== MAP6 – Microtubule-associated protein 6 isoform 2, Macaca mulatta [I2CU21] ==

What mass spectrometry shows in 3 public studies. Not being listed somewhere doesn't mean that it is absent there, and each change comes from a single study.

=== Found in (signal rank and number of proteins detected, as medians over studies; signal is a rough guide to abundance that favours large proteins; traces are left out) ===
• hypothalamus; no. 170 of 6100 (1 study)
• frontal pole; no. 270 of 6000 (1 study)
• superior temporal gyrus; no. 320 of 6000 (1 study)
• supramarginal gyrus; no. 500 of 6200 (1 study)
• hippocampus; no. 540 of 5800 (1 study)
• entorhinal cortex; no. 270 of 1300 (1 study)
• primary visual cortex; no. 320 of 1200 (1 study)
• dorsolateral prefrontal cortex; no. 380 of 1100 (1 study)
• pituitary gland; no. 5000 of 7200 (1 study)

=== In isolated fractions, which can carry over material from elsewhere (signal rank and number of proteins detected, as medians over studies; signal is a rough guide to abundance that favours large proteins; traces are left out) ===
• prefrontal cortex, heat-stable fraction; no. 15 of 1200 (1 study)